Glycolytic, TCA and pentose phosphate metabolites in wild-type mouse quadriceps at ZT10

Quadriceps muscle from 8-month-old male wild-type mice on chow was snap-frozen at ZT10, late in the light (rest) phase. Polar metabolites were extracted in methanol, chloroform and water and measured by targeted HILIC triple-quadrupole mass spectrometry in negative mode. The panel covers glycolysis, the pentose phosphate pathway and the TCA cycle.

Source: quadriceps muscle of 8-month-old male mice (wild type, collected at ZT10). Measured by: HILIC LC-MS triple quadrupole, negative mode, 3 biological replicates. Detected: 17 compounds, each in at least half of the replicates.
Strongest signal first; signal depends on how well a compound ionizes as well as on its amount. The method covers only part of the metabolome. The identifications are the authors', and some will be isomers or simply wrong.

1. Lactic acid
2. Malic acid
3. Glucose or Fructose
4. 2-Oxoglutaric acid
5. Hydroxyglutaric acid
6. Pentose phosphate
7. Citric acid
8. Ribulose 5-phosphate
9. Glucose 6-phosphate or Fructose 6-phosphate
10. Succinic acid
11. Erythrose 4-phosphate
12. Fumaric acid
13. Glycerol 3-phosphate
14. Oxalic acid
15. Phosphoenolpyruvic acid
16. Sedoheptulose 7-phosphate
17. Glyceraldehyde 3-phosphate

Lactate gives by far the largest signal, followed by malate and free hexose, as expected for a glycolytic skeletal muscle. Peak areas also depend on how well each compound ionizes, so the order across different metabolites is only a rough guide to their relative amounts.